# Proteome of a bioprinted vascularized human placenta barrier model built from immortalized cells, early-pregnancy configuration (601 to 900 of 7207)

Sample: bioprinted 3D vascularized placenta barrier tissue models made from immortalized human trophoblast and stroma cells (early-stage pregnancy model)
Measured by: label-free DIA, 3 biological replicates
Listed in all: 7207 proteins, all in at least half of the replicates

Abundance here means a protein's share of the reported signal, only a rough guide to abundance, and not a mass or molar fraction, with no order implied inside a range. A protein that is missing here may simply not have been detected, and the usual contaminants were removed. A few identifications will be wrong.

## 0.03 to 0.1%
gene	description
ALDH18A1	Delta-1-pyrroline-5-carboxylate synthase
ATL3	Atlastin-3
ATXN10	Ataxin-10
CHD4	Chromodomain-helicase-DNA-binding protein 4
CPNE3	Copine-3
CYP11A1	Cholesterol side-chain cleavage enzyme, mitochondrial
DDX39B	Spliceosome RNA helicase DDX39B
EIF3F	Eukaryotic translation initiation factor 3 subunit F
EIF3M	Eukaryotic translation initiation factor 3 subunit M
ETFA	Electron transfer flavoprotein subunit alpha, mitochondrial
GRK2	Beta-adrenergic receptor kinase 1
GSS	Glutathione synthetase
INS	Insulin
MYH14	Myosin-14
NUP93	Nuclear pore complex protein Nup93
PCYOX1	Prenylcysteine oxidase 1
PDIA5	Protein disulfide-isomerase A5
RAB14	Ras-related protein Rab-14
RPL27A	Large ribosomal subunit protein uL15
RPS25	Small ribosomal subunit protein eS25
RPS4X	Small ribosomal subunit protein eS4, X isoform
SAMHD1	Deoxynucleoside triphosphate triphosphohydrolase SAMHD1
SFXN3	Sideroflexin-3
SNRNP70	U1 small nuclear ribonucleoprotein 70 kDa
TMED7	Transmembrane emp24 domain-containing protein 7
TOP1	DNA topoisomerase 1

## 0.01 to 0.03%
gene	description
ACACA	Acetyl-CoA carboxylase 1
ACAT1	Acetyl-CoA acetyltransferase, mitochondrial
ACOT9	Acyl-coenzyme A thioesterase 9, mitochondrial
ACSS2	Acetyl-coenzyme A synthetase, cytoplasmic
ACTR1A	Alpha-centractin
ADAR	Double-stranded RNA-specific adenosine deaminase
ADSS2	Adenylosuccinate synthetase isozyme 2
AIFM1	Apoptosis-inducing factor 1, mitochondrial
AK3	GTP:AMP phosphotransferase AK3, mitochondrial
ALDH2	Aldehyde dehydrogenase, mitochondrial
ALDH9A1	4-trimethylaminobutyraldehyde dehydrogenase
AMPD2	AMP deaminase 2
ANGPT2	Angiopoietin-2
ANP32A	Acidic leucine-rich nuclear phosphoprotein 32 family member A
AP1B1	AP-1 complex subunit beta-1
AP1G1	AP-1 complex subunit gamma-1
AP3D1	AP-3 complex subunit delta-1
APRT	Adenine phosphoribosyltransferase
ARHGAP1	Rho GTPase-activating protein 1
ARL1	ADP-ribosylation factor-like protein 1
ARPC1B	Actin-related protein 2/3 complex subunit 1B
ATP1B3	Sodium/potassium-transporting ATPase subunit beta-3
ATP2B4	Plasma membrane calcium-transporting ATPase 4
ATP5MF	ATP synthase F(0) complex subunit f, mitochondrial
ATP5PO	ATP synthase peripheral stalk subunit OSCP, mitochondrial
BASP1	Brain acid soluble protein 1
BOLA2	BolA-like protein 2
CALM3	Calmodulin-3
CAPZA2	F-actin-capping protein subunit alpha-2
CARS1	Cysteine--tRNA ligase, cytoplasmic
CBR1	Carbonyl reductase [NADPH] 1
CD46	Membrane cofactor protein
CD55	Complement decay-accelerating factor
CDC37	Hsp90 co-chaperone Cdc37
CDCP1	CUB domain-containing protein 1
CDH13	Cadherin-13
CDK1	Cyclin-dependent kinase 1
CLIP1	CAP-Gly domain-containing linker protein 1
CMAS	N-acylneuraminate cytidylyltransferase
CNOT1	CCR4-NOT transcription complex subunit 1
COPS2	COP9 signalosome complex subunit 2
CORO1B	Coronin-1B
CORO7	Coronin-7
CPOX	Oxygen-dependent coproporphyrinogen-III oxidase, mitochondrial
CPVL	Probable serine carboxypeptidase CPVL
CSNK2A1	Casein kinase II subunit alpha
CTSC	Dipeptidyl peptidase 1
CUL4B	Cullin-4B
CYB5R1	NADH-cytochrome b5 reductase 1
CYC1	Cytochrome c1, heme protein, mitochondrial
CYFIP1	Cytoplasmic FMR1-interacting protein 1
CYRIB	CYFIP-related Rac1 interactor B
DAD1	Dolichyl-diphosphooligosaccharide--protein glycosyltransferase subunit DAD1
DDX5	Probable ATP-dependent RNA helicase DDX5
DDX6	Probable ATP-dependent RNA helicase DDX6
DHX32	Putative pre-mRNA-splicing factor ATP-dependent RNA helicase DHX32
DIAPH1	Protein diaphanous homolog 1
DLAT	Dihydrolipoyllysine-residue acetyltransferase component of pyruvate dehydrogenase complex, mitochondrial
DOCK9	Dedicator of cytokinesis protein 9
DYNC1LI1	Cytoplasmic dynein 1 light intermediate chain 1
DYNC1LI2	Cytoplasmic dynein 1 light intermediate chain 2
ECHS1	Enoyl-CoA hydratase, mitochondrial
EEA1	Early endosome antigen 1
EEF1D	Elongation factor 1-delta
EGFR	Epidermal growth factor receptor
EIF3D	Eukaryotic translation initiation factor 3 subunit D
EIF3H	Eukaryotic translation initiation factor 3 subunit H
EIF4G2	Eukaryotic translation initiation factor 4 gamma 2
EIF5	Eukaryotic translation initiation factor 5
EIF5A	Eukaryotic translation initiation factor 5A-1
EML4	Echinoderm microtubule-associated protein-like 4
ENG	Endoglin
EPB41L2	Band 4.1-like protein 2
ERGIC1	Endoplasmic reticulum-Golgi intermediate compartment protein 1
ERMP1	Endoplasmic reticulum metallopeptidase 1
ESYT2	Extended synaptotagmin-2
ETFB	Electron transfer flavoprotein subunit beta
EXOC1	Exocyst complex component 1
FAM120A	Constitutive coactivator of PPAR-gamma-like protein 1
FARSA	Phenylalanine--tRNA ligase alpha subunit
FERMT3	Fermitin family homolog 3
FKBP9	Peptidyl-prolyl cis-trans isomerase FKBP9
FLII	Protein flightless-1 homolog
FLOT2	Flotillin-2
G3BP1	Ras GTPase-activating protein-binding protein 1
GALE	UDP-glucose 4-epimerase
GALK1	Galactokinase
GALNT2	Polypeptide N-acetylgalactosaminyltransferase 2
GAPVD1	GTPase-activating protein and VPS9 domain-containing protein 1
GGCT	Gamma-glutamylcyclotransferase
GGH	Gamma-glutamyl hydrolase
GLOD4	Glyoxalase domain-containing protein 4
GLS	Glutaminase kidney isoform, mitochondrial
GNAI2	Guanine nucleotide-binding protein G(i) subunit alpha-2
GNS	N-acetylglucosamine-6-sulfatase
GOT2	Aspartate aminotransferase, mitochondrial
GPS1	COP9 signalosome complex subunit 1
H2AZ1	Histone H2A.Z
HACD3	Very-long-chain (3R)-3-hydroxyacyl-CoA dehydratase 3
HLA-A	HLA class I histocompatibility antigen, A alpha chain
HM13	Signal peptide peptidase
HNRNPD	Heterogeneous nuclear ribonucleoprotein D0
HPRT1	Hypoxanthine-guanine phosphoribosyltransferase
HSD11B1	11-beta-hydroxysteroid dehydrogenase 1
HSPE1	10 kDa heat shock protein, mitochondrial
IFI16	Gamma-interferon-inducible protein 16
IGF2BP1	Insulin-like growth factor 2 mRNA-binding protein 1
IGF2BP3	Insulin-like growth factor 2 mRNA-binding protein 3
IKBIP	Inhibitor of nuclear factor kappa-B kinase-interacting protein
IMMT	MICOS complex subunit MIC60
INF2	Inverted formin-2
KCTD12	BTB/POZ domain-containing protein KCTD12
LAMA4	Laminin subunit alpha-4
LARP1	La-related protein 1
LETM1	Mitochondrial proton/calcium exchanger protein
LGALS8	Galectin-8
LIMA1	LIM domain and actin-binding protein 1
LOXL2	Lysyl oxidase homolog 2
LRBA	Lipopolysaccharide-responsive and beige-like anchor protein
LRRC47	Leucine-rich repeat-containing protein 47
LSS	Lanosterol synthase
MAGOHB	Protein mago nashi homolog 2
MAN2A1	Alpha-mannosidase 2
MAP1B	Microtubule-associated protein 1B
MAP4	Microtubule-associated protein 4
MAPK14	Mitogen-activated protein kinase 14
MAPRE1	Microtubule-associated protein RP/EB family member 1
MAT2A	S-adenosylmethionine synthase isoform type-2
MATR3	Matrin-3
MBOAT7	Membrane-bound acylglycerophosphatidylinositol O-acyltransferase MBOAT7
MCM5	DNA replication licensing factor MCM5
MFGE8	Lactadherin
MLEC	Malectin
MSH2	DNA mismatch repair protein Msh2
MTCH2	Mitochondrial carrier homolog 2
MTDH	Protein LYRIC
MTHFD1L	Monofunctional C1-tetrahydrofolate synthase, mitochondrial
MTREX	Exosome RNA helicase MTR4
MYDGF	Myeloid-derived growth factor
NAE1	NEDD8-activating enzyme E1 regulatory subunit
NAP1L1	Nucleosome assembly protein 1-like 1
NAPA	Alpha-soluble NSF attachment protein
NBAS	NBAS subunit of NRZ tethering complex
NCAPD2	Condensin complex subunit 1
NCBP1	Nuclear cap-binding protein subunit 1
NCEH1	Neutral cholesterol ester hydrolase 1
NCKAP1	Nck-associated protein 1
NDRG1	Protein NDRG1
NDUFS1	NADH-ubiquinone oxidoreductase 75 kDa subunit, mitochondrial
NDUFS3	NADH dehydrogenase [ubiquinone] iron-sulfur protein 3, mitochondrial
NID1	Nidogen-1
NIT2	Omega-amidase NIT2
NNT	NAD(P) transhydrogenase, mitochondrial
NPTN	Neuroplastin
NRDC	Nardilysin
NT5C2	Cytosolic purine 5'-nucleotidase
NUCB1	Nucleobindin-1
OAT	Ornithine aminotransferase, mitochondrial
OPA1	Dynamin-like GTPase OPA1, mitochondrial
OXSR1	Serine/threonine-protein kinase OSR1
P3H1	Prolyl 3-hydroxylase 1
PAK2	Serine/threonine-protein kinase PAK 2
PAPSS1	Bifunctional 3'-phosphoadenosine 5'-phosphosulfate synthase 1
PAPSS2	Bifunctional 3'-phosphoadenosine 5'-phosphosulfate synthase 2
PARK7	Parkinson disease protein 7
PDHA1	Pyruvate dehydrogenase E1 component subunit alpha, somatic form, mitochondrial
PDLIM1	PDZ and LIM domain protein 1
PDS5A	Sister chromatid cohesion protein PDS5 homolog A
PEBP1	Phosphatidylethanolamine-binding protein 1
PFAS	Phosphoribosylformylglycinamidine synthase
PODXL	Podocalyxin
PON2	Serum paraoxonase/arylesterase 2
PPA1	Inorganic pyrophosphatase
PPL	Periplakin
PRCP	Lysosomal Pro-X carboxypeptidase
PSAT1	Phosphoserine aminotransferase
PSMA1	Proteasome subunit alpha type-1
PSMA7	Proteasome subunit alpha type-7
PSMD14	26S proteasome non-ATPase regulatory subunit 14
PSMD5	26S proteasome non-ATPase regulatory subunit 5
PSMD7	26S proteasome non-ATPase regulatory subunit 7
PSMD8	26S proteasome non-ATPase regulatory subunit 8
PTGES	Prostaglandin E synthase
PTPN1	Tyrosine-protein phosphatase non-receptor type 1
PTPRF	Receptor-type tyrosine-protein phosphatase F
PXDN	Peroxidasin homolog
RAB10	Ras-related protein Rab-10
RAD50	DNA repair protein RAD50
RALY	RNA-binding protein Raly
RBM39	RNA-binding protein 39
RCC1	Regulator of chromosome condensation
RDX	Radixin
REEP5	Receptor expression-enhancing protein 5
RO60	RNA-binding protein RO60
ROCK2	Rho-associated protein kinase 2
RPA1	Replication protein A 70 kDa DNA-binding subunit
RPL10	Large ribosomal subunit protein uL16
RPL13	Large ribosomal subunit protein eL13
RPL13A	Large ribosomal subunit protein uL13
RPL17	Large ribosomal subunit protein uL22
RPL18A	Large ribosomal subunit protein eL20
RPL19	Large ribosomal subunit protein eL19
RPL23	Large ribosomal subunit protein uL14
RPL24	Large ribosomal subunit protein eL24
RPL27	Large ribosomal subunit protein eL27
RPL31	Large ribosomal subunit protein eL31
RPL32	Large ribosomal subunit protein eL32
RPS10	Small ribosomal subunit protein eS10
RPS12	Small ribosomal subunit protein eS12
RPS18	Small ribosomal subunit protein uS13
RPS19	Small ribosomal subunit protein eS19
RPS20	Small ribosomal subunit protein uS10
RPS26	Small ribosomal subunit protein eS26
RRM1	Ribonucleoside-diphosphate reductase large subunit
RRM2	Ribonucleoside-diphosphate reductase subunit M2
SAE1	SUMO-activating enzyme subunit 1
SBDS	Ribosome maturation protein SBDS
SCFD1	Sec1 family domain-containing protein 1
SCRN1	Secernin-1
SDHB	Succinate dehydrogenase [ubiquinone] iron-sulfur subunit, mitochondrial
SEC22B	Vesicle-trafficking protein SEC22b
SEC24C	Protein transport protein Sec24C
SEC24D	Protein transport protein Sec24D
SERPINB1	Leukocyte elastase inhibitor
SERPINB2	Plasminogen activator inhibitor 2
SERPINB5	Serpin B5
SFN	14-3-3 protein sigma
SKIC3	Superkiller complex protein 3
SLC25A13	Electrogenic aspartate/glutamate antiporter SLC25A13, mitochondrial
SLC4A1AP	Kanadaptin
SMC3	Structural maintenance of chromosomes protein 3
SMC4	Structural maintenance of chromosomes protein 4
SNX6	Sorting nexin-6
SOD2	Superoxide dismutase [Mn], mitochondrial
SPAG9	C-Jun-amino-terminal kinase-interacting protein 4
SPINT1	Kunitz-type protease inhibitor 1
SQOR	Sulfide:quinone oxidoreductase, mitochondrial
SRM	Spermidine synthase
SRP68	Signal recognition particle subunit SRP68
SRPRB	Signal recognition particle receptor subunit beta
SRPX	Sushi repeat-containing protein SRPX
SRSF7	Serine/arginine-rich splicing factor 7
SSRP1	FACT complex subunit SSRP1
STAT1	Signal transducer and activator of transcription 1-alpha/beta
STT3B	Dolichyl-diphosphooligosaccharide--protein glycosyltransferase subunit STT3B
SURF4	Surfeit locus protein 4
SWAP70	Switch-associated protein 70
TCERG1	Transcription elongation regulator 1
TECR	Very-long-chain enoyl-CoA reductase
TENM3	Teneurin-3
TM9SF2	Transmembrane 9 superfamily member 2
TM9SF4	Transmembrane 9 superfamily member 4
TMX3	Protein disulfide-isomerase TMX3
TOP2A	DNA topoisomerase 2-alpha
TPP1	Tripeptidyl-peptidase 1
TPP2	Tripeptidyl-peptidase 2
TPR	Nucleoprotein TPR
TRAP1	Heat shock protein 75 kDa, mitochondrial
TRIM25	E3 ubiquitin/ISG15 ligase TRIM25
TTLL12	Tubulin--tyrosine ligase-like protein 12
TUBA1C	Tubulin alpha-1C chain
TUT7	Terminal uridylyltransferase 7
TWF1	Twinfilin-1
TWF2	Twinfilin-2
TXN	Thioredoxin
UBA3	NEDD8-activating enzyme E1 catalytic subunit
UCHL1	Ubiquitin carboxyl-terminal hydrolase isozyme L1
UFL1	E3 UFM1-protein ligase 1
USP7	Ubiquitin carboxyl-terminal hydrolase 7
VPS26A	Vacuolar protein sorting-associated protein 26A
WFS1	Wolframin
XPO5	Exportin-5
ZFR	Zinc finger RNA-binding protein
ZMPSTE24	CAAX prenyl protease 1 homolog